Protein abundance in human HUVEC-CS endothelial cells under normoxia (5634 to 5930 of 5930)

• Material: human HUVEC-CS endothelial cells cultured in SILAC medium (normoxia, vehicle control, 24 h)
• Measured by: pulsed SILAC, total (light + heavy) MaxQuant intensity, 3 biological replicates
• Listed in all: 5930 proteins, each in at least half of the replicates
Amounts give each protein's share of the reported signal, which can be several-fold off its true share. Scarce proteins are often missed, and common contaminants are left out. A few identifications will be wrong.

5634. TRIM36 | 0.49 ppm
5635. RASSF1 | 0.49 ppm, seen in 2 of 3
5636. GOLM2 | 0.49 ppm, seen in 2 of 3
5637. NDUFB11 | 0.49 ppm, seen in 2 of 3
5638. SCRN2 | 0.49 ppm, seen in 2 of 3
5639. MT-CO1 | 0.48 ppm, seen in 2 of 3
5640. TENT4A | 0.48 ppm, seen in 2 of 3
5641. ACOX3 | 0.48 ppm, seen in 2 of 3
5642. ERO1B | 0.48 ppm, seen in 2 of 3
5643. FOXM1 | 0.48 ppm, seen in 2 of 3
5644. NECTIN2 | 0.48 ppm, seen in 2 of 3
5645. ARHGAP21 | 0.48 ppm
5646. CEP72 | 0.48 ppm
5647. SOX9 | 0.48 ppm, seen in 2 of 3
5648. GTF3A | 0.48 ppm, seen in 2 of 3
5649. ZMAT2 | 0.48 ppm, seen in 2 of 3
5650. PYROXD1 | 0.47 ppm, seen in 2 of 3
5651. MIS18BP1 | 0.47 ppm
5652. ITPRIPL2 | 0.47 ppm
5653. CAMSAP3 | 0.47 ppm, seen in 2 of 3
5654. MAU2 | 0.47 ppm
5655. SAPCD2 | 0.46 ppm, seen in 2 of 3
5656. CIC | 0.46 ppm, seen in 2 of 3
5657. MIDEAS | 0.46 ppm, seen in 2 of 3
5658. MED30 | 0.46 ppm, seen in 2 of 3
5659. ALS2 | 0.46 ppm, seen in 2 of 3
5660. TMEM167A | 0.46 ppm, seen in 2 of 3
5661. PGGT1B | 0.45 ppm, seen in 2 of 3
5662. HAS3 | 0.45 ppm, seen in 2 of 3
5663. TECPR1 | 0.45 ppm, seen in 2 of 3
5664. CXADR | 0.45 ppm, seen in 2 of 3
5665. SBNO2 | 0.45 ppm, seen in 2 of 3
5666. HECTD4 | 0.45 ppm
5667. ZNF687 | 0.45 ppm, seen in 2 of 3
5668. ZFP64 | 0.44 ppm
5669. GBP3 | 0.44 ppm, seen in 2 of 3
5670. EDRF1 | 0.44 ppm, seen in 2 of 3
5671. PDSS2 | 0.44 ppm
5672. ZFC3H1 | 0.44 ppm, seen in 2 of 3
5673. TLE5 | 0.44 ppm, seen in 2 of 3
5674. ATXN1L | 0.44 ppm, seen in 2 of 3
5675. TM7SF3 | 0.44 ppm, seen in 2 of 3
5676. ADAT3 | 0.44 ppm, seen in 2 of 3
5677. OSTM1 | 0.44 ppm, seen in 2 of 3
5678. GORAB | 0.44 ppm
5679. RTEL1 | 0.44 ppm, seen in 2 of 3
5680. PAAT | 0.44 ppm, seen in 2 of 3
5681. MBLAC2 | 0.43 ppm, seen in 2 of 3
5682. WDSUB1 | 0.43 ppm
5683. ATF1 | 0.43 ppm, seen in 2 of 3
5684. WDTC1 | 0.43 ppm
5685. FAT1 | 0.43 ppm
5686. HAUS2 | 0.43 ppm, seen in 2 of 3
5687. ARHGAP35 | 0.43 ppm, seen in 2 of 3
5688. VGLL4 | 0.42 ppm, seen in 2 of 3
5689. HIVEP2 | 0.42 ppm, seen in 2 of 3
5690. TSPAN14 | 0.42 ppm, seen in 2 of 3
5691. IREB2 | 0.42 ppm, seen in 2 of 3
5692. DCAF11 | 0.42 ppm, seen in 2 of 3
5693. FBXO38 | 0.42 ppm
5694. NDST1 | 0.42 ppm
5695. SKA2 | 0.42 ppm
5696. LRR1 | 0.41 ppm, seen in 2 of 3
5697. SGO2 | 0.41 ppm, seen in 2 of 3
5698. SETDB1 | 0.41 ppm, seen in 2 of 3
5699. RLIM | 0.41 ppm, seen in 2 of 3
5700. TOR2A | 0.41 ppm, seen in 2 of 3
5701. TAF1C | 0.41 ppm, seen in 2 of 3
5702. LPIN1 | 0.4 ppm, seen in 2 of 3
5703. RUFY2 | 0.4 ppm, seen in 2 of 3
5704. ABCC5 | 0.4 ppm, seen in 2 of 3
5705. TAF8 | 0.4 ppm, seen in 2 of 3
5706. ALDH1L2 | 0.39 ppm, seen in 2 of 3
5707. TFAP2C | 0.39 ppm
5708. SLC25A40 | 0.39 ppm
5709. TAOK3 | 0.38 ppm, seen in 2 of 3
5710. MTMR3 | 0.38 ppm
5711. SCLT1 | 0.38 ppm, seen in 2 of 3
5712. C2CD3 | 0.38 ppm
5713. CPAP | 0.38 ppm
5714. RREB1 | 0.38 ppm, seen in 2 of 3
5715. MCM9 | 0.38 ppm
5716. SLC25A46 | 0.37 ppm, seen in 2 of 3
5717. PAQR7 | 0.37 ppm, seen in 2 of 3
5718. CUEDC1 | 0.37 ppm, seen in 2 of 3
5719. THEM4 | 0.37 ppm, seen in 2 of 3
5720. GPN2 | 0.37 ppm, seen in 2 of 3
5721. THAP12 | 0.37 ppm, seen in 2 of 3
5722. AMMECR1L | 0.37 ppm, seen in 2 of 3
5723. CLK2 | 0.37 ppm, seen in 2 of 3
5724. RAB27B | 0.36 ppm
5725. FBXW5 | 0.36 ppm, seen in 2 of 3
5726. FLYWCH1 | 0.36 ppm, seen in 2 of 3
5727. MAD2L1BP | 0.36 ppm, seen in 2 of 3
5728. RBBP8 | 0.36 ppm
5729. SORBS1 | 0.36 ppm
5730. DOP1B | 0.36 ppm, seen in 2 of 3
5731. PDCD7 | 0.36 ppm, seen in 2 of 3
5732. USP16 | 0.36 ppm, seen in 2 of 3
5733. KIAA0513 | 0.35 ppm, seen in 2 of 3
5734. PHACTR2 | 0.35 ppm, seen in 2 of 3
5735. DICER1 | 0.35 ppm, seen in 2 of 3
5736. TPK1 | 0.35 ppm, seen in 2 of 3
5737. KANSL2 | 0.35 ppm, seen in 2 of 3
5738. COQ6 | 0.35 ppm, seen in 2 of 3
5739. SNX18 | 0.34 ppm
5740. TRAPPC13 | 0.34 ppm, seen in 2 of 3
5741. FAAP100 | 0.34 ppm, seen in 2 of 3
5742. MUL1 | 0.34 ppm, seen in 2 of 3
5743. TBC1D8B | 0.34 ppm
5744. MGRN1 | 0.34 ppm, seen in 2 of 3
5745. MAF1 | 0.33 ppm
5746. CLMN | 0.33 ppm, seen in 2 of 3
5747. LPCAT4 | 0.33 ppm, seen in 2 of 3
5748. RHBDF2 | 0.33 ppm, seen in 2 of 3
5749. NAAA | 0.33 ppm, seen in 2 of 3
5750. SNX11 | 0.33 ppm, seen in 2 of 3
5751. MAPKAPK2 | 0.33 ppm, seen in 2 of 3
5752. PTPN3 | 0.33 ppm, seen in 2 of 3
5753. AGTPBP1 | 0.33 ppm, seen in 2 of 3
5754. ASXL2 | 0.33 ppm, seen in 2 of 3
5755. TAF1B | 0.32 ppm, seen in 2 of 3
5756. ANKRD27 | 0.32 ppm, seen in 2 of 3
5757. RCOR3 | 0.32 ppm
5758. RTKN | 0.32 ppm, seen in 2 of 3
5759. PNPLA8 | 0.32 ppm, seen in 2 of 3
5760. ITPR2 | 0.32 ppm, seen in 2 of 3
5761. SMURF1 | 0.32 ppm
5762. TEX2 | 0.32 ppm
5763. RHOQ | 0.32 ppm
5764. ERBB2 | 0.31 ppm
5765. MNT | 0.31 ppm
5766. ARHGAP10 | 0.31 ppm, seen in 2 of 3
5767. ABL1 | 0.31 ppm, seen in 2 of 3
5768. MTMR9 | 0.31 ppm
5769. C2CD5 | 0.31 ppm, seen in 2 of 3
5770. POC1A | 0.31 ppm, seen in 2 of 3
5771. NBEAL2 | 0.31 ppm, seen in 2 of 3
5772. AREL1 | 0.31 ppm, seen in 2 of 3
5773. LYSMD2 | 0.3 ppm, seen in 2 of 3
5774. HIKESHI | 0.3 ppm, seen in 2 of 3
5775. INO80 | 0.3 ppm, seen in 2 of 3
5776. CLSTN1 | 0.3 ppm, seen in 2 of 3
5777. ATRIP | 0.3 ppm, seen in 2 of 3
5778. CENPV | 0.3 ppm, seen in 2 of 3
5779. SIKE1 | 0.3 ppm, seen in 2 of 3
5780. MIEF2 | 0.3 ppm, seen in 2 of 3
5781. ZSWIM8 | 0.3 ppm
5782. LIX1L | 0.3 ppm, seen in 2 of 3
5783. IMPA2 | 0.3 ppm, seen in 2 of 3
5784. ZDHHC17 | 0.29 ppm, seen in 2 of 3
5785. FBH1 | 0.29 ppm, seen in 2 of 3
5786. CNTRL | 0.29 ppm, seen in 2 of 3
5787. PGPEP1 | 0.29 ppm, seen in 2 of 3
5788. TRAPPC9 | 0.29 ppm
5789. C4orf46 | 0.29 ppm, seen in 2 of 3
5790. ATP5IF1 | 0.29 ppm, seen in 2 of 3
5791. JMJD1C | 0.28 ppm, seen in 2 of 3
5792. REEP3 | 0.28 ppm, seen in 2 of 3
5793. ANTXR1 | 0.28 ppm, seen in 2 of 3
5794. STK17B | 0.28 ppm, seen in 2 of 3
5795. MRM2 | 0.28 ppm
5796. BICRA | 0.28 ppm, seen in 2 of 3
5797. DYNC2I1 | 0.28 ppm, seen in 2 of 3
5798. IBTK | 0.28 ppm, seen in 2 of 3
5799. ENTPD6 | 0.28 ppm, seen in 2 of 3
5800. SHPRH | 0.27 ppm, seen in 2 of 3
5801. MAZ | 0.27 ppm, seen in 2 of 3
5802. FAM117B | 0.27 ppm, seen in 2 of 3
5803. PRDM15 | 0.27 ppm, seen in 2 of 3
5804. BAD | 0.27 ppm, seen in 2 of 3
5805. EURL | 0.27 ppm, seen in 2 of 3
5806. UBXN2B | 0.27 ppm, seen in 2 of 3
5807. TRPC4AP | 0.27 ppm, seen in 2 of 3
5808. ZFAND6 | 0.27 ppm, seen in 2 of 3
5809. LARP1B | 0.26 ppm, seen in 2 of 3
5810. STK35 | 0.26 ppm, seen in 2 of 3
5811. ALDH2 | 0.26 ppm, seen in 2 of 3
5812. ZC3H12A | 0.26 ppm, seen in 2 of 3
5813. TRAF7 | 0.26 ppm, seen in 2 of 3
5814. DNAJC5 | 0.26 ppm, seen in 2 of 3
5815. MGA | 0.26 ppm, seen in 2 of 3
5816. TAPBPL | 0.26 ppm, seen in 2 of 3
5817. MAPK8 | 0.26 ppm
5818. RMND5B | 0.26 ppm, seen in 2 of 3
5819. NSMCE1 | 0.26 ppm, seen in 2 of 3
5820. MFSD6 | 0.26 ppm, seen in 2 of 3
5821. DYSF | 0.26 ppm, seen in 2 of 3
5822. ING3 | 0.26 ppm, seen in 2 of 3
5823. RGS20 | 0.25 ppm, seen in 2 of 3
5824. VPS13D | 0.25 ppm, seen in 2 of 3
5825. CCP110 | 0.25 ppm, seen in 2 of 3
5826. ANGEL2 | 0.25 ppm, seen in 2 of 3
5827. MEX3C | 0.25 ppm, seen in 2 of 3
5828. DISP2 | 0.25 ppm, seen in 2 of 3
5829. NPHP3 | 0.25 ppm, seen in 2 of 3
5830. CDYL | 0.25 ppm, seen in 2 of 3
5831. ERCC8 | 0.25 ppm, seen in 2 of 3
5832. IQSEC1 | 0.25 ppm, seen in 2 of 3
5833. PI4K2B | 0.24 ppm
5834. ZHX1 | 0.24 ppm, seen in 2 of 3
5835. SH2B1 | 0.24 ppm, seen in 2 of 3
5836. TLR2 | 0.24 ppm, seen in 2 of 3
5837. RAPGEF3 | 0.24 ppm
5838. ZNF888 | 0.24 ppm, seen in 2 of 3
5839. APC | 0.24 ppm
5840. GNA12 | 0.23 ppm, seen in 2 of 3
5841. PXDC1 | 0.23 ppm, seen in 2 of 3
5842. DAG1 | 0.23 ppm
5843. ZNF740 | 0.23 ppm, seen in 2 of 3
5844. APBB2 | 0.23 ppm
5845. SRCAP | 0.23 ppm, seen in 2 of 3
5846. PTX3 | 0.23 ppm, seen in 2 of 3
5847. TMED1 | 0.23 ppm, seen in 2 of 3
5848. RERE | 0.23 ppm, seen in 2 of 3
5849. STK17A | 0.23 ppm, seen in 2 of 3
5850. XPR1 | 0.23 ppm, seen in 2 of 3
5851. SETMAR | 0.23 ppm, seen in 2 of 3
5852. C2orf76 | 0.22 ppm, seen in 2 of 3
5853. COQ8B | 0.22 ppm, seen in 2 of 3
5854. RAD17 | 0.22 ppm, seen in 2 of 3
5855. FAAP20 | 0.22 ppm, seen in 2 of 3
5856. UBOX5 | 0.22 ppm, seen in 2 of 3
5857. AP5B1 | 0.22 ppm, seen in 2 of 3
5858. SNAPC1 | 0.22 ppm, seen in 2 of 3
5859. FCF1 | 0.21 ppm, seen in 2 of 3
5860. EPC2 | 0.21 ppm, seen in 2 of 3
5861. AIRIM | 0.21 ppm, seen in 2 of 3
5862. GAS6 | 0.21 ppm
5863. DEF8 | 0.21 ppm
5864. PTPN13 | 0.21 ppm, seen in 2 of 3
5865. ZC3H3 | 0.21 ppm, seen in 2 of 3
5866. SNX29 | 0.21 ppm, seen in 2 of 3
5867. RNF168 | 0.21 ppm, seen in 2 of 3
5868. H7C0C1 – ATP synthase peripheral stalk subunit OSCP, mitochondrial | 0.21 ppm, seen in 2 of 3
5869. ARHGEF17 | 0.2 ppm, seen in 2 of 3
5870. BRCA2 | 0.2 ppm, seen in 2 of 3
5871. IFIH1 | 0.2 ppm
5872. ATAD5 | 0.2 ppm, seen in 2 of 3
5873. VPS39 | 0.2 ppm, seen in 2 of 3
5874. DPF3 | 0.2 ppm, seen in 2 of 3
5875. UBR1 | 0.2 ppm, seen in 2 of 3
5876. TENT2 | 0.2 ppm, seen in 2 of 3
5877. CDC25B | 0.19 ppm
5878. HROB | 0.19 ppm
5879. PLGRKT | 0.19 ppm, seen in 2 of 3
5880. RBM41 | 0.19 ppm, seen in 2 of 3
5881. KIF13A | 0.19 ppm
5882. HMG20B | 0.19 ppm, seen in 2 of 3
5883. PRICKLE3 | 0.18 ppm, seen in 2 of 3
5884. RAPGEF1 | 0.18 ppm, seen in 2 of 3
5885. RANBP6 | 0.18 ppm, seen in 2 of 3
5886. DMXL1 | 0.17 ppm, seen in 2 of 3
5887. GLIPR2 | 0.17 ppm, seen in 2 of 3
5888. FRS2 | 0.17 ppm, seen in 2 of 3
5889. PTAR1 | 0.17 ppm, seen in 2 of 3
5890. SCNM1 | 0.17 ppm, seen in 2 of 3
5891. TNK2 | 0.17 ppm, seen in 2 of 3
5892. NAXD | 0.17 ppm, seen in 2 of 3
5893. GPATCH2 | 0.17 ppm, seen in 2 of 3
5894. TUBGCP5 | 0.17 ppm, seen in 2 of 3
5895. CNTROB | 0.16 ppm, seen in 2 of 3
5896. LNX2 | 0.16 ppm, seen in 2 of 3
5897. RUSF1 | 0.16 ppm, seen in 2 of 3
5898. LYN | 0.15 ppm, seen in 2 of 3
5899. EDEM3 | 0.15 ppm, seen in 2 of 3
5900. UBN2 | 0.14 ppm, seen in 2 of 3
5901. MAST2/MAST1 | 0.14 ppm, seen in 2 of 3
5902. NEK3 | 0.14 ppm, seen in 2 of 3
5903. RNF166 | 0.14 ppm, seen in 2 of 3
5904. ZDHHC8 | 0.14 ppm, seen in 2 of 3
5905. GAS2L3 | 0.13 ppm, seen in 2 of 3
5906. TOB2 | 0.13 ppm, seen in 2 of 3
5907. RRAGC/RRAGD | 0.13 ppm, seen in 2 of 3
5908. DDHD1 | 0.13 ppm, seen in 2 of 3
5909. GDF15 | 0.13 ppm, seen in 2 of 3
5910. EFNA1 | 0.12 ppm, seen in 2 of 3
5911. SOX13 | 0.12 ppm, seen in 2 of 3
5912. GUSB | 0.12 ppm, seen in 2 of 3
5913. IFT172 | 0.12 ppm, seen in 2 of 3
5914. CRCP | 0.12 ppm, seen in 2 of 3
5915. SNX14 | 0.12 ppm, seen in 2 of 3
5916. USP37 | 0.11 ppm, seen in 2 of 3
5917. ZNF761 | 0.11 ppm, seen in 2 of 3
5918. PXDNL | 0.11 ppm
5919. LRRC41 | 0.1 ppm, seen in 2 of 3
5920. SLC15A4 | 0.1 ppm, seen in 2 of 3
5921. SGK3 | 0.096 ppm, seen in 2 of 3
5922. MAP3K11 | 0.095 ppm, seen in 2 of 3
5923. ALKBH4 | 0.088 ppm, seen in 2 of 3
5924. CDAN1 | 0.086 ppm, seen in 2 of 3
5925. FZD2/FZD1 | 0.085 ppm, seen in 2 of 3
5926. CDR2L | 0.073 ppm, seen in 2 of 3
5927. KIF16B | 0.073 ppm, seen in 2 of 3
5928. RAPGEF2 | 0.063 ppm, seen in 2 of 3
5929. CSNK1G2 | 0.054 ppm, seen in 2 of 3
5930. POLR3H | 0.043 ppm, seen in 2 of 3